Replication protein A3 (RPA3), Sus scrofa [A0A4X1TNF0]

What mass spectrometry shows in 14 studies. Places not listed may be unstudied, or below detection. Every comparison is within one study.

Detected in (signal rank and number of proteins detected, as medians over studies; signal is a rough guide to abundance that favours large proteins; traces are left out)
pancreatic ductal organoids  rank 1100 of 8300 (1 study)
lung  rank 1500 of 6100 (1 study)
peripheral blood mononuclear cells  rank 1100 of 2800 (1 study)
pancreas  rank 2500 of 6500 (2 studies, 2200 to 2800)
anterior pituitary cells  rank 2500 of 6400 (1 study)
liver  rank 2400 of 5600 (1 study)
airway leukocytes  rank 1700 of 2400 (1 study)
lung  rank 2300 of 4600 (1 study)
endometrium  rank 2600 of 5100 (1 study)
longissimus dorsi muscle  rank 2600 of 5100 (1 study)
lung upper lobe  rank 2000 of 2900 (1 study)
lung lower lobe  rank 2100 of 3200 (1 study)
cerebral cortex  rank 2800 of 4600 (1 study)
caudate nucleus  rank 3300 of 5100 (1 study)
pituitary gland  rank 4300 of 6400 (1 study)